16 kDa heat shock protein A (VC_0018), Vibrio cholerae [Q9KVX0]

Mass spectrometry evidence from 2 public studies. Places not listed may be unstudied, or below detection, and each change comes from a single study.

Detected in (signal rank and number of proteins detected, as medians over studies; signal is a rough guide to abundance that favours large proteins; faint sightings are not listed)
cultured cells — rank 46 of 2200 (1 study)

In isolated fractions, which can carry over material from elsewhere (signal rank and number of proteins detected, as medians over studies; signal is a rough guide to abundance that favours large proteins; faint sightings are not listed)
cultured cells, membranes — rank 150 of 1700 (1 study)

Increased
Vibrio cholerae cells; luxO and hapR double knockout vs luxO knockout: 2.4x (n=4)

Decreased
isolated membrane fraction of Vibrio cholerae N16961 grown in LB broth; rssP::kan mutant vs wild type: 3.2x (n=2)
Vibrio cholerae cells; rpoN knockout vs wild type: 3.7x (n=4)
Vibrio cholerae cells; luxO knockout vs wild type: 2.1x (n=4)
Vibrio cholerae N16961 cells; rpoN knockout vs parent strain: 1.5x (n=4)
Vibrio cholerae N16961 cells; hapR complemented vs parent strain: 1.6x (n=4)